## Enhancer of mRNA-decapping protein 3 (Edc3) in Mus musculus [Q8K2D3]

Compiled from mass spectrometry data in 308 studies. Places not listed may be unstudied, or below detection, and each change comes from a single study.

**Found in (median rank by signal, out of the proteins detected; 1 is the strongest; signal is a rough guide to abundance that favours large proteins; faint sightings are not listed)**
- primary neurons  rank 640 of 9200 (1 study)
- spermatocytes  rank 1300 of 7000 (1 study)
- blood progenitor cells  rank 1500 of 8300 (1 study)
- bone marrow inflammatory monocytes  rank 1400 of 6700 (1 study)
- round spermatids  rank 1400 of 7000 (1 study)
- CGR8 cells  rank 1500 of 6000 (1 study)
- lymph node T cells  rank 1700 of 7000 (1 study)
- B cells  rank 1700 of 6800 (2 studies, 750 to 2700)
- spermatogonia  rank 1700 of 5900 (2 studies, 1000 to 2400)
- activated CD4+ T cells  rank 1500 of 4600 (2 studies, 1300 to 1700)
- pancreatic cancer cells  rank 1900 of 7100 (1 study)
- thymus  rank 2100 of 7800 (3 studies, 2000 to 2500)
- anterior presomitic mesoderm  rank 2000 of 7500 (1 study)
- Th2 cells  rank 2000 of 7200 (2 studies, 1700 to 2300)
- retinal progenitor cells  rank 1600 of 4700 (1 study)
- somites  rank 2100 of 7500 (1 study)
- posterior presomitic mesoderm  rank 2100 of 7400 (1 study)
- activated B cells  rank 2200 of 7800 (2 studies, 2000 to 2400)
- T cells  rank 1900 of 6100 (3 studies, 1900 to 2100)
- naive CD4+ T cells  rank 1600 of 4200 (2 studies, 1500 to 1700)
- induced regulatory T cells  rank 1500 of 3800 (1 study)
- Th17 cells  rank 2000 of 6000 (1 study)
- Ba/F3 cells  rank 1800 of 4900 (3 studies, 1300 to 1900)
- CD4+ T cells  rank 2200 of 7100 (7 studies, 1900 to 2700)
- KPK cells  rank 1600 of 3700 (1 study)
- ML-1 cells  rank 2200 of 7000 (1 study)
- CD8+ T cells  rank 2100 of 6600 (13 studies, middle half 1800 to 2400)
- embryo  rank 2000 of 5700 (1 study)
- soleus muscle  rank 1900 of 5100 (2 studies, 1600 to 2200)
- reticulocytes  rank 1200 of 1900 (1 study)
- neural stem cells  rank 2100 of 6000 (2 studies, 1900 to 2300)
- pluripotent stem cells  rank 2300 of 7000 (1 study)
- naive CD8+ T cells  rank 1900 of 4700 (2 studies, 1700 to 2000)
- B16-F10 cells  rank 2400 of 7400 (1 study)
- AML cells  rank 2100 of 5600 (1 study)
- cortical neurons (Mus musculus with West Nile virus)  rank 1900 of 4800 (1 study)
- embryo head  rank 2400 of 7400 (1 study)
- preCFU-E bone marrow progenitors  rank 1900 of 4400 (1 study)
- hepatoma cells  rank 2600 of 8600 (1 study)
- bone marrow pro/pre-B cells  rank 1900 of 4200 (1 study)
- Hepa 1-6 cells  rank 2300 of 6100 (2 studies, 2100 to 2400)
- testis  rank 2500 of 7200 (5 studies, 2200 to 4300)
- kidney medullary cells  rank 1900 of 4200 (1 study)
- IMG microglial cells  rank 2600 of 7700 (2 studies, 2200 to 3000)
- KP-1 cells  rank 1800 of 3600 (1 study)
- bone marrow  rank 2600 of 7600 (2 studies, 1700 to 3600)
- embryonic stem cells  rank 2100 of 5000 (25 studies, middle half 1900 to 2300)
- pre-B cells  rank 1700 of 3100 (1 study)
- gastruloids  rank 2100 of 5000 (1 study)
- MH22a cells  rank 2400 of 6300 (1 study)
- podocytes  rank 2600 of 7400 (1 study)
- cytotoxic T cells  rank 2500 of 6600 (5 studies, 2000 to 2600)
- mammary tumor cells  rank 1600 of 2700 (1 study)
- head  rank 2300 of 5800 (1 study)
- pancreatic epithelial cells  rank 2300 of 5400 (1 study)
- muscle stem cells  rank 2600 of 6900 (1 study)
- spleen B cells  rank 2400 of 5900 (2 studies, 2200 to 2700)
- hematopoietic progenitor cells  rank 2600 of 6600 (1 study)
- Hoxb8 progenitor cells  rank 2200 of 4800 (1 study)
- MutuDC cells  rank 2600 of 6400 (1 study)
- BMA3.1A7 cells  rank 2400 of 5500 (1 study)
- activated splenocytes  rank 2300 of 5000 (1 study)
- mIMCD-3 cells  rank 2300 of 5100 (2 studies, 1800 to 2800)
- intestinal crypts  rank 2100 of 4100 (1 study)
- LLC cells  rank 2500 of 5500 (1 study)
- preMegE bone marrow progenitors  rank 2200 of 4200 (1 study)
- embryonic fibroblasts  rank 2700 of 6400 (19 studies, middle half 2300 to 3100)
- colon epithelial cells  rank 2800 of 6800 (3 studies, 2700 to 3200)
- iKras PDAC cells  rank 2400 of 5100 (1 study)
- immortalized bone marrow-derived macrophages  rank 2600 of 5700 (2 studies, 2500 to 2700)
- LM3 cells  rank 2600 of 5800 (1 study)
- ovary  rank 3100 of 7900 (1 study)
- marginal zone B cells  rank 2400 of 4900 (1 study)
- colon epithelium (Mus musculus with Citrobacter rodentium)  rank 2800 of 6300 (1 study)
- splenic marginal zone B cells  rank 2400 of 4900 (1 study)
- large intestine  rank 3000 of 7300 (1 study)
- spleen  rank 3000 of 7500 (9 studies, middle half 2200 to 3900)
- lung adenocarcinoma cells  rank 2600 of 5500 (1 study)
- skin fibroblasts  rank 2600 of 5400 (1 study)
- preosteoclasts  rank 2600 of 5600 (1 study)
- MEF cells  rank 2600 of 5100 (1 study)
- bone marrow monocytes  rank 2300 of 4100 (1 study)
- lung fibroblasts  rank 3100 of 7100 (1 study)
- prefrontal cortex  rank 2800 of 5700 (2 studies, 2600 to 3000)
- B16 cells  rank 2800 of 5600 (1 study)
- thalamus  rank 3500 of 8800 (1 study)
- blood myeloid cells  rank 2900 of 6000 (1 study)
- lineage-negative bone marrow cells  rank 2400 of 4000 (1 study)
- striatum  rank 3200 of 7200 (4 studies, 2600 to 5300)
- cortical neurons  rank 2800 of 5800 (6 studies, 1800 to 3600)
- glomeruli  rank 3800 of 9700 (1 study)
- J774A.1 cells  rank 3000 of 5900 (1 study)
- adipose tissue  rank 3100 of 6500 (1 study)
- fibroblasts  rank 3100 of 6400 (2 studies, 2300 to 3900)
- neocortex  rank 2800 of 5100 (1 study)
- neuroblastoma tumor  rank 3500 of 8200 (2 studies, 3500 to 3600)
- spinal cord stem cell cultures  rank 2800 of 4900 (1 study)
- RAW264.7 cells  rank 2900 of 5300 (3 studies, 2600 to 3300)
- gonadal adipose tissue  rank 3200 of 6400 (1 study)
- bEnd.3 cells  rank 2900 of 5300 (2 studies, 2700 to 3100)
- bone marrow neutrophils  rank 2500 of 3800 (2 studies, 2400 to 2600)
- immortalized macrophages  rank 2800 of 4900 (1 study)
- natural killer cells  rank 2800 of 4600 (2 studies, 2700 to 2800)
- splenic red pulp macrophages  rank 3300 of 6400 (1 study)
- Neuro-2a cells  rank 3500 of 7200 (2 studies, 3100 to 3900)
- E0771 cells  rank 3200 of 6000 (1 study)
- forearm bone  rank 3300 of 6400 (1 study)
- dentate gyrus  rank 2900 of 4700 (1 study)
- cerebellum  rank 3400 of 6700 (4 studies, 2600 to 4200)
- midbrain  rank 3000 of 5100 (1 study)
- T-cell blasts  rank 2700 of 4100 (1 study)
- fetal liver HSPCs  rank 2600 of 3800 (1 study)
- liver sinusoidal endothelial cells  rank 3400 of 6500 (1 study)
- embryonic cerebral cortex  rank 3300 of 6200 (2 studies, 2900 to 3700)
- bone marrow-derived macrophages  rank 3400 of 6300 (6 studies, 1900 to 3700)
- kidney glomerulus  rank 4000 of 8800 (1 study)
- intestinal organoids  rank 3100 of 5300 (2 studies, 2700 to 3600)
- small cell lung cancer cells  rank 3300 of 5700 (1 study)
- BV-2 cells  rank 3400 of 6200 (3 studies, 2100 to 3700)
- blastocyst  rank 3100 of 5200 (2 studies, 2900 to 3300)
- CLU177 cells  rank 2800 of 4100 (1 study)
- C2C12 cells  rank 3400 of 6100 (2 studies, 2800 to 3900)
- macrophages  rank 3200 of 5500 (2 studies, 2700 to 3700)
- brain  rank 3700 of 7400 (13 studies, middle half 3000 to 4100)
- kidney  rank 3800 of 7500 (4 studies, 3300 to 5000)
- NIH-3T3 cells  rank 3600 of 6800 (3 studies, 2500 to 3900)
- cerebral cortex  rank 3600 of 6800 (7 studies, 2600 to 4400)
- femur  rank 3500 of 6200 (1 study)
- primary myoblasts  rank 3400 of 6000 (1 study)
- colon  rank 4200 of 8800 (3 studies, 2200 to 5100)
- MIN6 cells  rank 4100 of 8300 (1 study)
- cultured microglia  rank 3800 of 7000 (1 study)
- forebrain excitatory neurons  rank 3100 of 4700 (1 study)
- γδT17 cells  rank 3600 of 6100 (1 study)
- diaphragm  rank 3600 of 6100 (1 study)
- pelvis  rank 3600 of 6100 (1 study)
- spinal cord neural stem cells  rank 3400 of 5400 (1 study)
- cancer-associated fibroblasts  rank 3400 of 5500 (1 study)
- peritoneal macrophages  rank 3800 of 6800 (1 study)
- hippocampal neurons  rank 4200 of 8000 (1 study)
- pericytes  rank 3300 of 5000 (1 study)
- lung  rank 4300 of 7900 (7 studies, 2500 to 6100)
- mast cells  rank 3900 of 6600 (1 study)
- small intestine  rank 3700 of 6000 (2 studies, 2800 to 4700)
- intestine  rank 4300 of 7800 (2 studies, 3900 to 4600)
- tenocytes  rank 3900 of 6200 (1 study)
- lung tumor  rank 3700 of 5500 (1 study)
- spinal cord macrophages  rank 4500 of 8400 (1 study)
- NSC-34 cells  rank 3900 of 6300 (1 study)
- hippocampus  rank 4000 of 6600 (9 studies, middle half 3200 to 4500)
- liver  rank 4400 of 7800 (11 studies, middle half 3800 to 4700)
- subcutaneous white adipose tissue  rank 4200 of 7100 (2 studies, 3300 to 5100)
- microglia  rank 4200 of 7000 (3 studies, 4200 to 6500)
- hepatocytes  rank 4300 of 7100 (2 studies, 4300 to 4400)
- cardiac outflow tract  rank 4100 of 6200 (1 study)
- N9 microglia  rank 4200 of 6300 (1 study)
- gonadal white adipocytes  rank 4600 of 7600 (1 study)
- retina  rank 4000 of 5800 (1 study)
- glomerulus  rank 4300 of 6300 (3 studies, 3700 to 5400)
- paw skin  rank 4500 of 6900 (2 studies, 4300 to 4700)
- pancreas  rank 4700 of 7400 (2 studies, 4600 to 4800)
- intestinal epithelial cells  rank 4600 of 7300 (1 study)
- dorsal root ganglion  rank 5100 of 8800 (2 studies, 4800 to 5400)
- stomach  rank 4800 of 7700 (3 studies, 3300 to 5300)
- epididymal white adipose tissue  rank 4500 of 6700 (2 studies, 4000 to 5100)
- kidney tubules  rank 4600 of 6600 (1 study)
- hypothalamus  rank 4600 of 6800 (2 studies, 4400 to 4900)
- thoracic aorta  rank 5300 of 7900 (1 study)
- forebrain  rank 5300 of 7600 (1 study)

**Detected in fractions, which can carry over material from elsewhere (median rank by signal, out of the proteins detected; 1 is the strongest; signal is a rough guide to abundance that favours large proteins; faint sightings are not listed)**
- pluripotent stem cells, chromatin  rank 1300 of 5600 (1 study)
- embryonic stem cells, nucleus  rank 1600 of 6700 (1 study)

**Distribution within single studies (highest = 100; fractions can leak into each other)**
- bone marrow 100, spleen 97, lung 70, brain 64, down to heart 37
- fractions of neural stem cells: cytosol 100, whole 65, nucleus 31

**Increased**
- 8-cell embryo vs 4-cell embryo — mouse oocytes and preimplantation embryos — quantified only in 8-cell (n=3)
- lysolecithin lesion at 7 dpi vs no injection — corpus callosum of mice — 2.2x (n=4)
- lysolecithin lesion at 14 dpi vs no injection — corpus callosum of mice — 1.8x (n=5)
- transfected Kdo2-lipid A (1 ng/mL, 24 h) vs untreated — immortalized bone-marrow-derived macrophages from mice — 2.1x (n=3)
- Pam3CSK4 priming then transfected lipid IVa vs untreated — immortalized bone-marrow-derived macrophages from mice — 2.2x (n=3)
- C26 tumour-bearing cachexia vs PBS control, both vehicle-treated — liver of adult male CD2F1 mice — 2.2x (n=4)
- Neisseria OMVs (50 µg/mL, 24 h) vs PBS — mouse macrophages in culture — 1.5x (n=3)
- morula vs 8-cell embryo — mouse oocytes and preimplantation embryos — 1.8x (n=3)
- Ube2h conditional knockout vs wild type — sorted blood reticulocytes of mice — 2.1x (n=3)
- Ypel5 conditional knockout vs wild type — sorted blood reticulocytes of mice — 1.8x (n=3)
- Ube2h conditional knockout (Vav1-Cre) vs wild type — sorted blood reticulocytes of mice — 2.6x (n=3)
- Maea conditional knockout (Vav1-Cre) vs wild type — sorted blood reticulocytes of mice — 3.2x (n=2)

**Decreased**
- mTOR inhibitor (5 days) vs normal E4.5 — single pre-implantation mouse embryos — 1.8x (n=4)
- C. rodentium-attached vs non-attached cells, wild-type infection at 6 dpi — EpCAM+ colonic epithelial cells sorted from distal colon of C57BL/6 mice — 1.3x (n=3)
- C. rodentium-attached vs non-attached cells, CRM12 infection at 6 dpi — EpCAM+ colonic epithelial cells sorted from distal colon of C57BL/6 mice — 1.5x (n=3)
- 2i + LIF medium vs serum + LIF medium — 46C mouse embryonic stem cells — 1.5x (n=2)
- day 4 neutrophils vs day 0 progenitors, control cells — neutrophils differentiated from mouse Hoxb8 cells for 4 days vs mouse Hoxb8 cell-derived progenitors, before differentiation — 1.8x (n=3)
- 4 weeks vs 1 week of age — kidney of C57BL/6J mice — 3.5x (n=10)
- Slc33a1 knockout with empty vector vs Slc33a1 cDNA add-back — Slc33a1 knockout KPK mouse lung cancer cells — 1.5x (n=3)
- postnatal day 1 vs embryonic day 15.5, wild type — whole lenses of postnatal day 1 C57BL/6J mice vs whole lenses of embryonic day 15.5 C57BL/6J mice — 1.4x (n=3)
- beta-cell Vps41 knockout vs floxed control — pancreatic islets of female mice — 1.8x (n=3)
- cold (5 °C) vs thermoneutral (30 °C), 3 weeks — subcutaneous white adipose tissue of male C57BL/6J mice — 1.5x (n=5)

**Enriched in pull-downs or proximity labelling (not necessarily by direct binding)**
- astrocyte TurboID pull-down vs tdTomato control pull-down, both PBS-injected — streptavidin pull-downs of biotinylated proteins from cortex of adult mice with astrocyte-specific AAV expression — 5.8x (n=3)
- anti-MYT1L pull-down vs IgG control, in wild-type mice — immunoprecipitates from brain hemispheres of newborn (P0) mice — 2.7x (n=3)
- anti-MYT1L pull-down vs IgG control, in homozygous Myt1l mutant mice — immunoprecipitates from brain hemispheres of newborn (P0) mice — 4.9x (n=3)
- TH-Cre;Rosa26-TurboID biotinylated-protein pull-down vs wild-type without TurboID — streptavidin pull-downs from brainstem of adult mice — quantified only in TurboID mice (n=3)
- TurboID-expressing cells vs untransduced cells, both with biotin and PBS — streptavidin pull-downs of biotinylated proteins from BV-2 mouse microglia expressing TurboID alone vs streptavidin pull-downs of biotinylated proteins from untransduced BV-2 mouse microglia — quantified only in TurboID PBS (n=3)
- PSD95 turboID vs no turboID — streptavidin pull-downs of biotinylated proteins from mouse cortical neurons — 13x (n=2)
- PSD-targeted TurboID vs no TurboID — streptavidin pull-downs from somatosensory cortex of Tlx3-Cre mice (layer 5 IT neurons) — quantified only in Tlx3 PSD (n=2)
- PSD-targeted TurboID vs no TurboID — streptavidin pull-downs from somatosensory cortex of Sim1-Cre mice (layer 5 PT neurons) — quantified only in Sim1 PSD (n=2)

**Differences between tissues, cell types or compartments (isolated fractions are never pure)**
- dorsal spinal cord vs dorsal root ganglia — Mus musculus — 1.6x higher (n=6)
- kidney vs brain — Mus musculus — 1.3x lower (n=2)
- nucleus vs whole cell input — mouse neural stem cells — 2.1x lower (n=4)
- nucleus vs cytosol — mouse neural stem cells — 3.3x lower (n=4)
- thymus vs spleen — Mus musculus — quantified only in thymus (n=3)

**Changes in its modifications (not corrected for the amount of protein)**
- S131 phosphorylation (Q8K2D3): insulin stimulation vs no insulin, both untreated — 3T3-L1 adipocytes differentiated in culture from fibroblasts — 2.4x higher (n=4)
- S131 phosphorylation (Q8K2D3): insulin (100 nM, 10 min) vs no insulin, in control cells — mouse 3T3-L1 adipocytes differentiated in culture — 1.6x higher (n=6)
- S131 phosphorylation (Q8K2D3): insulin (100 nM, 10 min) vs no insulin, in dexamethasone-treated cells — mouse 3T3-L1 adipocytes differentiated in culture — 1.6x higher (n=4)
- S131 phosphorylation (Q8K2D3): insulin (100 nM, 10 min) vs no insulin, in MPQ-treated cells — mouse 3T3-L1 adipocytes differentiated in culture — 1.9x higher (n=4)
- S131 phosphorylation (Q8K2D3): JAK2 V617F vs wild-type JAK2, both untreated — mouse Ba/F3 pro-B cells expressing JAK2 — 1.8x higher (n=4)
- S131 phosphorylation (Q8K2D3): quizartinib (24 h) vs untreated — mouse Ba/F3 cells expressing FLT3-ITD with the insertion in the juxtamembrane domain — 2.7x lower (n=4)
- S131 phosphorylation (Q8K2D3): HBSS starvation (1 h) vs fed DMEM, in ULK1-re-expressing cells — ULK1/ULK2 double knockout mouse embryonic fibroblasts — 1.8x lower (n=5)
- S131 phosphorylation (Q8K2D3): 4OHT induction of cRAF-ErT2 (2 h) vs non-induced, both with DMSO — Erk1-knockout, Erk2-null mouse embryonic stem cells expressing analogue-sensitive Erk2 Q103A and inducible cRAF-ErT2 — 2x lower (n=3)
- S131 phosphorylation (Q8K2D3): pilocarpine-induced status epilepticus vs mock treatment, both 4 h after, diazepam given to both — hippocampus of adult male C57BL/6N mice — 1.3x higher (n=4)
- S131 phosphorylation (Q8K2D3): Fgfr2 lacking exon 18 fused to Bicc1 vs full-length Fgfr2 fused to Bicc1 — mouse NMuMG mammary epithelial cells stably expressing the indicated construct — 1.6x higher (n=3)
- S161 phosphorylation (Q8K2D3): TrkC D240A;D242A knock-in vs wild type — cortex of 4-6 week-old mice — 1.8x lower (n=4)
- S161 phosphorylation (Q8K2D3): HBSS starvation (1 h) vs fed DMEM, in ULK1-re-expressing cells — ULK1/ULK2 double knockout mouse embryonic fibroblasts — 2.9x lower (n=5)
- S161 phosphorylation (Q8K2D3): day 3 vs day 1 after plating, Erk1 R84H — mouse NIH3T3 cell clones stably expressing human Erk1 — 10x lower (n=3)
- S161 phosphorylation (Q8K2D3): BVD-523 vs no inhibitor, wild-type Erk1, day 3 — mouse NIH3T3 cell clones stably expressing human Erk1 — 3.6x lower (n=3)
- T173 phosphorylation (Q8K2D3): high KCl (56 mM, 5 min) vs low KCl (5.6 mM, 5 min) — cultured hippocampal neurons from mouse embryos (DIV21) — 2x lower (n=4)